# PE 16:0_18:0

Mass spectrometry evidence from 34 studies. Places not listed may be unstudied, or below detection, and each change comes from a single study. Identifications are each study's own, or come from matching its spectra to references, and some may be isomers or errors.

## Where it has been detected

liver (Mus musculus)  3 studies
Hep3B cells (Homo sapiens)  2 studies
heart (Mus musculus)  2 studies
brain (Mus musculus)  2 studies
1771 cells (Canis lupus familiaris)  1 study
17CM98 cells (Canis lupus familiaris)  1 study
Abram cells (Canis lupus familiaris)  1 study
Angus cells (Canis lupus familiaris)  1 study
Bliley cells (Canis lupus familiaris)  1 study
C2 cells (Canis lupus familiaris)  1 study
CML10C2 cells (Canis lupus familiaris)  1 study
CML6M cells (Canis lupus familiaris)  1 study
CMT12 cells (Canis lupus familiaris)  1 study
CMT27 cells (Canis lupus familiaris)  1 study
CTAC cells (Canis lupus familiaris)  1 study
Cindy-HSA cells (Canis lupus familiaris)  1 study
D17 cells (Canis lupus familiaris)  1 study
DH82 cells (Canis lupus familiaris)  1 study
Den-HSA cells (Canis lupus familiaris)  1 study
Gracie cells (Canis lupus familiaris)  1 study
HMPOS cells (Canis lupus familiaris)  1 study
Jones cells (Canis lupus familiaris)  1 study
Moresco cells (Canis lupus familiaris)  1 study
Nike cells (Canis lupus familiaris)  1 study
OS24 cells (Canis lupus familiaris)  1 study
OSA8 cells (Canis lupus familiaris)  1 study
PARKS cells (Canis lupus familiaris)  1 study
SB cells (Canis lupus familiaris)  1 study
STSA-1 cells (Canis lupus familiaris)  1 study
Tyler1 cells (Canis lupus familiaris)  1 study
Tyler2 cells (Canis lupus familiaris)  1 study
Yamane cells (Canis lupus familiaris)  1 study
skeletal muscle (Danio rerio)  1 study
whole body (Haemonchus contortus)  1 study
HEK293 cells (Homo sapiens)  1 study
dried blood spots (Homo sapiens)  1 study
subcutaneous adipose tissue (Homo sapiens)  1 study
visceral adipose tissue (Homo sapiens)  1 study
A549 cells (Homo sapiens)  1 study
A549 cells (Homo sapiens with Rickettsia parkeri)  1 study
feces (Homo sapiens)  1 study
MDA-MB-231 cells (Homo sapiens)  1 study
aortic valve (Homo sapiens)  1 study
U2OS cells (Homo sapiens)  1 study
MIA PaCa-2 cells (Homo sapiens)  1 study
glioblastoma stem cells (Homo sapiens)  1 study
liver (Macaca fascicularis)  1 study
blood serum (Macaca fascicularis)  1 study
hepatic portal vein serum (Macaca fascicularis)  1 study
brain (Mesocricetus auratus)  1 study
adrenal gland (Mus musculus)  1 study
brown adipose tissue (Mus musculus)  1 study
eye (Mus musculus)  1 study
feces (Mus musculus)  1 study
kidney (Mus musculus)  1 study
skeletal muscle (Mus musculus)  1 study
retina (Mus musculus)  1 study
ear skin (Mus musculus)  1 study
embryonic fibroblasts (Mus musculus)  1 study
lung airways (Mus musculus)  1 study
adipose tissue (Mus musculus)  1 study
inguinal adipose tissue (Mus musculus)  1 study
perigonadal adipose tissue (Mus musculus)  1 study
KPC cells (Mus musculus)  1 study
tumor allograft (Mus musculus)  1 study
liver tumor (Mus musculus)  1 study
CD8+ T cells (Mus musculus)  1 study
cultured cells (Mycoplasma mycoides)  1 study
heart (Rattus norvegicus)  1 study
kidney (Rattus norvegicus)  1 study
lung (Rattus norvegicus)  1 study
optic tectum (Xenopus laevis)  1 study

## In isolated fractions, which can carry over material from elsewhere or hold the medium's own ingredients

heart, mitochondria (Mus musculus)  1 study
skeletal muscle, mitochondria (Mus musculus)  1 study

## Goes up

phosphoethanolamine (1 day) vs control medium — activated OT-I CD8+ T cells from mice expanded in culture — 3.5x (n=5)
phosphoethanolamine (3 days) vs control medium — activated OT-I CD8+ T cells from mice expanded in culture — 2.1x (n=5)
phosphoethanolamine (5 days) vs control medium — activated OT-I CD8+ T cells from mice expanded in culture — 2.3x (n=5)
3 µM complex 1 (2 h) vs DMSO — human MDA-MB-231 breast cancer cells — 1.5x (n=3)
10 µM complex 1 (2 h) vs DMSO — human MDA-MB-231 breast cancer cells — 1.9x (n=3)
3 µM complex 2 (2 h) vs DMSO — human MDA-MB-231 breast cancer cells — 1.7x (n=3)
10 µM complex 2 (2 h) vs DMSO — human MDA-MB-231 breast cancer cells — 1.8x (n=3)

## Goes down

CMPD1 (25 µM, 14 days) persister cells vs untreated parent cells — human RKI1 patient-derived glioblastoma stem cells — 1.8x (n=3)
LPS (5 h) vs vehicle — liver of pregnant mice at gestational day 17 — 1.6x (n=7)
Fads2 knockout vs wild type — skeletal muscle of 8-10 week old male C57BL/6J mice — 1.8x (n=3)

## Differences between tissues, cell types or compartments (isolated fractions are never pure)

visceral vs subcutaneous adipose tissue, obese — Homo sapiens — 2.2x higher (n=6)